# Small molecules identified in a marine algal extract by LC-MS/MS

An extract of algal material was prepared as a reference sample for an interlaboratory comparison of how marine dissolved organic matter is measured by liquid chromatography–tandem mass spectrometry. Compounds were named by matching their fragment spectra to reference libraries, so the identifications are tentative and cover only a small part of what the extract contains. The algal species is not specified.

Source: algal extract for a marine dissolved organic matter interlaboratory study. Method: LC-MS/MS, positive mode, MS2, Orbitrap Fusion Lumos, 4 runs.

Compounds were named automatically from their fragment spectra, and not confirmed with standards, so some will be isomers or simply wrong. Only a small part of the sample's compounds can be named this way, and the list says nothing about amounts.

metabolite	runs found in
Dihydroactinidiolide	4/4
Glu-Tyr	4/4
Glycerophosphocholine	4/4
Loliolide	4/4
N-Acetylmuramic acid	4/4
Pterin	4/4
Tryptophan	4/4
5'-Deoxy-5'-(methylsulfinyl)adenosine	3/4

Dihydroactinidiolide and loliolide are both breakdown products of carotenoid pigments, which fits a photosynthetic source. Small polar metabolites such as tryptophan, pterin and glycerophosphocholine were also matched, along with 5'-deoxy-5'-(methylsulfinyl)adenosine, an oxidized relative of the methionine-salvage intermediate methylthioadenosine. The runs are repeated measurements of one extract, not independent samples.